== Drosophila melanogaster Mrm2 (rRNA methyltransferase 2, mitochondrial) ==

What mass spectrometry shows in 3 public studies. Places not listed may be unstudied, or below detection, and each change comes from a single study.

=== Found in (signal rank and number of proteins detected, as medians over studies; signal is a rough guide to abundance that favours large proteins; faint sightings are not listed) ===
- prepupa | no. 4100 of 6900 (1 study)

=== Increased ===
- dissected guts of adult male Drosophila melanogaster | P. entomophila infection (16 h) vs uninfected | quantified only in male 16 h infected (n=5)

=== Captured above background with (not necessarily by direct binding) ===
- oligo-dT polyA+ RNA pull-downs from Drosophila S2 cells | formaldehyde crosslinked vs non-crosslinked | 25x (n=3)